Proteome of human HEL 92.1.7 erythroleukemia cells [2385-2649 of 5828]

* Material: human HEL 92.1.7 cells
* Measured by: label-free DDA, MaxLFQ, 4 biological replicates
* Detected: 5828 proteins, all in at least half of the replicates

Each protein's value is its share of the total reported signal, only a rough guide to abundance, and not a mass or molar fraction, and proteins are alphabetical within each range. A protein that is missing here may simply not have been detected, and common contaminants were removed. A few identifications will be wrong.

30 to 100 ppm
* AAMP, Angio-associated migratory cell protein [Q13685]
* AARSD1, Alanyl-tRNA editing protein Aarsd1 [Q9BTE6]
* ACBD3, Golgi resident protein GCP60 [Q9H3P7]
* ACOT13, Acyl-coenzyme A thioesterase 13 [Q9NPJ3]
* ACOT2, Acyl-coenzyme A thioesterase 2, mitochondrial [P49753]
* ACSF3, Malonate--CoA ligase ACSF3, mitochondrial [Q4G176]
* ACSM3, Acyl-coenzyme A synthetase ACSM3, mitochondrial [Q53FZ2]
* ACSS1, Acetyl-coenzyme A synthetase 2-like, mitochondrial [Q9NUB1]
* AKAP8L, A-kinase anchor protein 8-like [Q9ULX6]
* ALDH5A1, Succinate-semialdehyde dehydrogenase, mitochondrial [P51649]
* ANAPC1, Anaphase-promoting complex subunit 1 [Q9H1A4]
* ANAPC7, Anaphase-promoting complex subunit 7 [Q9UJX3]
* AP2S1, AP-2 complex subunit sigma [P53680]
* ARFIP1, Arfaptin-1 [P53367]
* ARHGAP15, Rho GTPase-activating protein 15 [Q53QZ3]
* ARHGAP17, Rho GTPase-activating protein 17 [Q68EM7]
* ARHGAP35, Rho GTPase-activating protein 35 [Q9NRY4]
* ARL15, ADP-ribosylation factor-like protein 15 [Q9NXU5]
* ARL3, ADP-ribosylation factor-like protein 3 [P36405]
* ARMC1, Armadillo repeat-containing protein 1 [Q9NVT9]
* ARMT1, Damage-control phosphatase ARMT1 [Q9H993]
* ATOX1, Copper transport protein ATOX1 [O00244]
* BAX, Apoptosis regulator BAX [Q07812]
* BMI1, Polycomb complex protein BMI-1 [P35226]
* BMP2K, BMP-2-inducible protein kinase [Q9NSY1]
* BPTF, Nucleosome-remodeling factor subunit BPTF [Q12830]
* BRAT1, Integrator complex assembly factor BRAT1 [Q6PJG6]
* BRD3, Bromodomain-containing protein 3 [Q15059]
* BRK1, Protein BRICK1 [Q8WUW1]
* BROX, BRO1 domain-containing protein BROX [Q5VW32]
* BTAF1, TATA-binding protein-associated factor 172 [O14981]
* C8orf82, UPF0598 protein C8orf82 [Q6P1X6]
* CA8, Carbonic anhydrase-related protein [P35219]
* CC2D1A, Coiled-coil and C2 domain-containing protein 1A [Q6P1N0]
* CCDC86, Coiled-coil domain-containing protein 86 [Q9H6F5]
* CCDC88A, Girdin [Q3V6T2]
* CCDC9, Coiled-coil domain-containing protein 9 [Q9Y3X0]
* CCS, Copper chaperone for superoxide dismutase [O14618]
* CD55, Complement decay-accelerating factor [P08174]
* CDC27, Cell division cycle protein 27 homolog [P30260]
* CNOT10, CCR4-NOT transcription complex subunit 10 [Q9H9A5]
* CNOT2, CCR4-NOT transcription complex subunit 2 [Q9NZN8]
* CNOT3, CCR4-NOT transcription complex subunit 3 [O75175]
* CNPY3, Protein canopy homolog 3 [Q9BT09]
* COPZ1, Coatomer subunit zeta-1 [P61923]
* CORO7, Coronin-7 [P57737]
* CRNKL1, Crooked neck-like protein 1 [Q9BZJ0]
* CRTAP, Cartilage-associated protein [O75718]
* CSNK1A1/CSNK1A1L, Casein kinase I isoform alpha [P48729]
* CTSS, Cathepsin S [P25774]
* CUL4B, Cullin-4B [Q13620]
* CYB5A, Cytochrome b5 [P00167]
* DAP, Death-associated protein 1 [P51397]
* DBR1, Lariat debranching enzyme [Q9UK59]
* DCK, Deoxycytidine kinase [P27707]
* DCTD, Deoxycytidylate deaminase [P32321]
* DERL1, Derlin-1 [Q9BUN8]
* DHFR, Dihydrofolate reductase [P00374]
* DHODH, Dihydroorotate dehydrogenase (quinone), mitochondrial [Q02127]
* DHRS7, Dehydrogenase/reductase SDR family member 7 [Q9Y394]
* DHX29, ATP-dependent RNA helicase DHX29 [Q7Z478]
* DIMT1, Dimethyladenosine transferase [Q9UNQ2]
* DLGAP5, Disks large-associated protein 5 [Q15398]
* DNAJB6, DnaJ homolog subfamily B member 6 [O75190]
* DPM1, Dolichol-phosphate mannosyltransferase subunit 1 [O60762]
* DRG2, Developmentally-regulated GTP-binding protein 2 [P55039]
* ECI2, Enoyl-CoA delta isomerase 2 [O75521]
* EHD4, EH domain-containing protein 4 [Q9H223]
* EIF4G3, Eukaryotic translation initiation factor 4 gamma 3 [O43432]
* ERAP1, Endoplasmic reticulum aminopeptidase 1 [Q9NZ08]
* ERCC2, General transcription and DNA repair factor IIH helicase subunit XPD [P18074]
* ETHE1, Persulfide dioxygenase ETHE1, mitochondrial [O95571]
* EXOC2, Exocyst complex component 2 [Q96KP1]
* EXOC3, Exocyst complex component 3 [O60645]
* EXOC7, Exocyst complex component 7 [Q9UPT5]
* EXOSC8, Exosome complex component RRP43 [Q96B26]
* F11R, Junctional adhesion molecule A [Q9Y624]
* F5H0B0
* FAF2, FAS-associated factor 2 [Q96CS3]
* FAM50A, Protein FAM50A [Q14320]
* FMNL1, Formin-like protein 1 [O95466]
* GALK2, N-acetylgalactosamine kinase [Q01415]
* GALNT1, Polypeptide N-acetylgalactosaminyltransferase 1 [Q10472]
* GLG1, Golgi apparatus protein 1 [Q92896]
* GLRX5, Glutaredoxin-related protein 5, mitochondrial [Q86SX6]
* GMPPB, Mannose-1-phosphate guanylyltransferase catalytic subunit beta [Q9Y5P6]
* GOLGA8R, Golgin subfamily A member 8R [I6L899]
* GPATCH4, G patch domain-containing protein 4 [Q5T3I0]
* GPKOW, G-patch domain and KOW motifs-containing protein [Q92917]
* GRN, Progranulin [P28799]
* GSDMD, Gasdermin-D [P57764]
* GTF2E2, Transcription initiation factor IIE subunit beta [P29084]
* GTF3C4, General transcription factor 3C polypeptide 4 [Q9UKN8]
* HACD3, Very-long-chain (3R)-3-hydroxyacyl-CoA dehydratase 3 [Q9P035]
* HBQ1, Hemoglobin subunit theta-1 [P09105]
* HEATR3, HEAT repeat-containing protein 3 [Q7Z4Q2]
* HMGCL, Hydroxymethylglutaryl-CoA lyase, mitochondrial [P35914]
* HSPB1, Heat shock protein beta-1 [P04792]
* HSPBP1, Hsp70-binding protein 1 [Q9NZL4]
* HTT, Huntingtin [P42858]
* IKBIP, Inhibitor of nuclear factor kappa-B kinase-interacting protein [Q70UQ0]
* INCENP, Inner centromere protein [Q9NQS7]
* INPP5B, Type II inositol 1,4,5-trisphosphate 5-phosphatase [P32019]
* INTS1, Integrator complex subunit 1 [Q8N201]
* IQGAP2, Ras GTPase-activating-like protein IQGAP2 [Q13576]
* ISY1, Pre-mRNA-splicing factor ISY1 homolog [Q9ULR0]
* ITGA5, Integrin alpha-5 [P08648]
* ITGA6, Integrin alpha-6 [P23229]
* ITGB5, Integrin beta-5 [P18084]
* IWS1, Protein IWS1 homolog [Q96ST2]
* JAK2, Tyrosine-protein kinase JAK2 [O60674]
* KANK2, KN motif and ankyrin repeat domain-containing protein 2 [Q63ZY3]
* KIF15, Kinesin-like protein KIF15 [Q9NS87]
* KNTC1, Kinetochore-associated protein 1 [P50748]
* KYAT3, Kynurenine--oxoglutarate transaminase 3 [Q6YP21]
* LARP4, La-related protein 4 [Q71RC2]
* LCLAT1, Lysocardiolipin acyltransferase 1 [Q6UWP7]
* LPCAT2, Lysophosphatidylcholine acyltransferase 2 [Q7L5N7]
* LRRFIP2, Leucine-rich repeat flightless-interacting protein 2 [Q9Y608]
* LSM2, U6 snRNA-associated Sm-like protein LSm2 [Q9Y333]
* LTV1, Protein LTV1 homolog [Q96GA3]
* LUC7L, Putative RNA-binding protein Luc7-like 1 [Q9NQ29]
* MAGT1, Dolichyl-diphosphooligosaccharide--protein glycosyltransferase subunit MAGT1 [Q9H0U3]
* MAN2B1, Lysosomal alpha-mannosidase [O00754]
* MAP1S, Microtubule-associated protein 1S [Q66K74]
* MICOS13, MICOS complex subunit MIC13 [Q5XKP0]
* MORF4L1, Mortality factor 4-like protein 1 [Q9UBU8]
* MRPL13, Large ribosomal subunit protein uL13m [Q9BYD1]
* MRPL15, Large ribosomal subunit protein uL15m [Q9P015]
* MRPL19, Large ribosomal subunit protein bL19m [P49406]
* MRPL45, Large ribosomal subunit protein mL45 [Q9BRJ2]
* MRPL49, Large ribosomal subunit protein mL49 [Q13405]
* MRPL53, Large ribosomal subunit protein mL53 [Q96EL3]
* MRPS16, Small ribosomal subunit protein bS16m [Q9Y3D3]
* MRPS2, Small ribosomal subunit protein uS2m [Q9Y399]
* MRPS23, Small ribosomal subunit protein mS23 [Q9Y3D9]
* MRPS26, Small ribosomal subunit protein mS26 [Q9BYN8]
* MRPS31, Small ribosomal subunit protein mS31 [Q92665]
* MRPS34, Small ribosomal subunit protein mS34 [P82930]
* MYDGF, Myeloid-derived growth factor [Q969H8]
* NBN, Nibrin [O60934]
* NCAPD3, Condensin-2 complex subunit D3 [P42695]
* NCSTN, Nicastrin [Q92542]
* NDUFA6, NADH dehydrogenase [ubiquinone] 1 alpha subcomplex subunit 6 [P56556]
* NDUFAF1, Complex I intermediate-associated protein 30, mitochondrial [Q9Y375]
* NDUFB5, NADH dehydrogenase [ubiquinone] 1 beta subcomplex subunit 5, mitochondrial [O43674]
* NDUFB9, NADH dehydrogenase [ubiquinone] 1 beta subcomplex subunit 9 [Q9Y6M9]
* NDUFC2/NDUFC2-KCTD14, NADH dehydrogenase [ubiquinone] 1 subunit C2 [O95298]
* NDUFS4, NADH dehydrogenase [ubiquinone] iron-sulfur protein 4, mitochondrial [O43181]
* NEDD8, NEDD8 ubiquitin like modifier [F8VSA6]
* NELFCD, Negative elongation factor C/D [Q8IXH7]
* NGDN, Neuroguidin [Q8NEJ9]
* NIBAN2, Protein Niban 2 [Q96TA1]
* NIPSNAP2, Protein NipSnap homolog 2 [O75323]
* NLN, Neurolysin, mitochondrial [Q9BYT8]
* NOL9, Polynucleotide 5'-hydroxyl-kinase NOL9 [Q5SY16]
* NOP9, Nucleolar protein 9 [Q86U38]
* NUCKS1, Nuclear ubiquitous casein and cyclin-dependent kinase substrate 1 [Q9H1E3]
* NUDT19, Acyl-coenzyme A diphosphatase NUDT19 [A8MXV4]
* OARD1, ADP-ribose glycohydrolase OARD1 [Q9Y530]
* OGFR, Opioid growth factor receptor [Q9NZT2]
* OSBPL9, Oxysterol-binding protein-related protein 9 [Q96SU4]
* PALS2, Protein PALS2 [Q9NZW5]
* PARN, Poly(A)-specific ribonuclease PARN [O95453]
* PCCA, Propionyl-CoA carboxylase alpha chain, mitochondrial [P05165]
* PCF11, Pre-mRNA cleavage complex 2 protein Pcf11 [O94913]
* PCYT2, Ethanolamine-phosphate cytidylyltransferase [Q99447]
* PDCL3, Phosducin-like protein 3 [Q9H2J4]
* PDIA5, Protein disulfide-isomerase A5 [Q14554]
* PDK1, [Pyruvate dehydrogenase (acetyl-transferring)] kinase isozyme 1, mitochondrial [Q15118]
* PGM3, Phosphoacetylglucosamine mutase [O95394]
* PGP, Glycerol-3-phosphate phosphatase [A6NDG6]
* PI4KA, Phosphatidylinositol 4-kinase alpha [P42356]
* PIGS, GPI-anchor transamidase component PIGS [Q96S52]
* PIK3C3, Phosphatidylinositol 3-kinase catalytic subunit type 3 [Q8NEB9]
* POLA1, DNA polymerase alpha catalytic subunit [P09884]
* POLE3, DNA polymerase epsilon subunit 3 [Q9NRF9]
* POLR1E, DNA-directed RNA polymerase I subunit RPA49 [Q9GZS1]
* POR, NADPH--cytochrome P450 reductase [P16435]
* PPIL3, Peptidyl-prolyl cis-trans isomerase-like 3 [Q9H2H8]
* PPP4R2, Serine/threonine-protein phosphatase 4 regulatory subunit 2 [Q9NY27]
* PPP6C, Serine/threonine-protein phosphatase 6 catalytic subunit [O00743]
* PPWD1, Peptidylprolyl isomerase domain and WD repeat-containing protein 1 [Q96BP3]
* PREB, Guanine nucleotide-exchange factor SEC12 [Q9HCU5]
* PSME3IP1, PSME3-interacting protein [Q9GZU8]
* PSPH, Phosphoserine phosphatase [P78330]
* PTDSS1, Phosphatidylserine synthase 1 [P48651]
* QRICH1, Transcriptional regulator QRICH1 [Q2TAL8]
* RAB31, Ras-related protein Rab-31 [Q13636]
* RAB32, Ras-related protein Rab-32 [Q13637]
* RAB5B, Ras-related protein Rab-5B [P61020]
* RABEP1, Rab GTPase-binding effector protein 1 [Q15276]
* RABGGTA, Geranylgeranyl transferase type-2 subunit alpha [Q92696]
* RALA, Ras-related protein Ral-A [P11233]
* RBM22, Pre-mRNA-splicing factor RBM22 [Q9NW64]
* RBM3, RNA-binding protein 3 [P98179]
* RBM42, RNA-binding protein 42 [Q9BTD8]
* RCL1, RNA 3'-terminal phosphate cyclase-like protein [Q9Y2P8]
* RDH11, Retinol dehydrogenase 11 [Q8TC12]
* RDH13, Retinol dehydrogenase 13 [Q8NBN7]
* REEP5, Receptor expression-enhancing protein 5 [Q00765]
* REEP6, Receptor expression-enhancing protein 6 [Q96HR9]
* RER1, Protein RER1 [O15258]
* RFT1, Man(5)GlcNAc(2)-PP-dolichol translocation protein RFT1 [Q96AA3]
* RHOT2, Mitochondrial Rho GTPase 2 [Q8IXI1]
* RMDN1, Regulator of microtubule dynamics protein 1 [Q96DB5]
* RMDN3, Regulator of microtubule dynamics protein 3 [Q96TC7]
* RNF114, E3 ubiquitin-protein ligase RNF114 [Q9Y508]
* RPUSD2, Pseudouridylate synthase RPUSD2 [Q8IZ73]
* RREB1, Ras-responsive element-binding protein 1 [Q92766]
* RRP8, Ribosomal RNA-processing protein 8 [O43159]
* SBNO1, Protein strawberry notch homolog 1 [A3KN83]
* SDAD1, Protein SDA1 homolog [Q9NVU7]
* SEC23A, Protein transport protein Sec23A [Q15436]
* SEC24D, Protein transport protein Sec24D [O94855]
* SEC62, Translocation protein SEC62 [Q99442]
* SETD3, Actin-histidine N-methyltransferase [Q86TU7]
* SFSWAP, Splicing factor, suppressor of white-apricot homolog [Q12872]
* SLFN11, Schlafen family member 11 [Q7Z7L1]
* SMAD4, Mothers against decapentaplegic homolog 4 [Q13485]
* SMAP, Small acidic protein [O00193]
* SMC5, Structural maintenance of chromosomes protein 5 [Q8IY18]
* SNX12, Sorting nexin-12 [Q9UMY4]
* SPC25, Kinetochore protein Spc25 [Q9HBM1]
* SREK1, Splicing regulatory glutamine/lysine-rich protein 1 [Q8WXA9]
* SRGAP2, SLIT-ROBO Rho GTPase-activating protein 2 [O75044]
* SSU72, RNA polymerase II subunit A C-terminal domain phosphatase SSU72 [Q9NP77]
* STAMBP, STAM-binding protein [O95630]
* STAT2, Signal transducer and activator of transcription 2 [P52630]
* STK4, Serine/threonine-protein kinase 4 [Q13043]
* SUPV3L1, ATP-dependent RNA helicase SUPV3L1, mitochondrial [Q8IYB8]
* SURF6, Surfeit locus protein 6 [O75683]
* TASOR, Protein TASOR [Q9UK61]
* TATDN1, Deoxyribonuclease TATDN1 [Q6P1N9]
* TBC1D5, TBC1 domain family member 5 [Q92609]
* TBK1, Serine/threonine-protein kinase TBK1 [Q9UHD2]
* TERF2, Telomeric repeat-binding factor 2 [Q15554]
* TEX2, Testis-expressed protein 2 [Q8IWB9]
* THOC7, THO complex subunit 7 [Q6I9Y2]
* TIA1, Cytotoxic granule associated RNA binding protein TIA1 [P31483]
* TIMM10, Mitochondrial import inner membrane translocase subunit Tim10 [P62072]
* TIMM8A, Mitochondrial import inner membrane translocase subunit Tim8 A [O60220]
* TM9SF2, Transmembrane 9 superfamily member 2 [Q99805]
* TNIK, TRAF2 and NCK-interacting protein kinase [Q9UKE5]
* TNS3, Tensin-3 [Q68CZ2]
* TOMM22, Mitochondrial import receptor subunit TOM22 homolog [Q9NS69]
* TOR1AIP2, Torsin-1A-interacting protein 2 [Q8NFQ8]
* TRAFD1, TRAF-type zinc finger domain-containing protein 1 [O14545]
* TRAPPC8, Trafficking protein particle complex subunit 8 [Q9Y2L5]
* TRIP11, Thyroid receptor-interacting protein 11 [Q15643]
* TRMT1, tRNA (guanine(26)-N(2))-dimethyltransferase [Q9NXH9]
* TRMT2A, tRNA (uracil-5-)-methyltransferase homolog A [Q8IZ69]
* TSG101, Tumor susceptibility gene 101 protein [Q99816]
* TXLNG, Gamma-taxilin [Q9NUQ3]
* UBE2E2, Ubiquitin-conjugating enzyme E2 E2 [Q96LR5]
* UBE2S, Ubiquitin-conjugating enzyme E2 S [Q16763]
* UPF3B, Regulator of nonsense transcripts 3B [Q9BZI7]
* USP4, Ubiquitin carboxyl-terminal hydrolase 4 [Q13107]
* VWA8, von Willebrand factor A domain-containing protein 8 [A3KMH1]
* WASF2, Actin-binding protein WASF2 [Q9Y6W5]
* WDR26, WD repeat-containing protein 26 [Q9H7D7]
* WDR5, WD repeat-containing protein 5 [P61964]
* WIPF1, WAS/WASL-interacting protein family member 1 [O43516]
* ZC3H13, Zinc finger CCCH domain-containing protein 13 [Q5T200]
* ZMYM4, Zinc finger MYM-type protein 4 [Q5VZL5]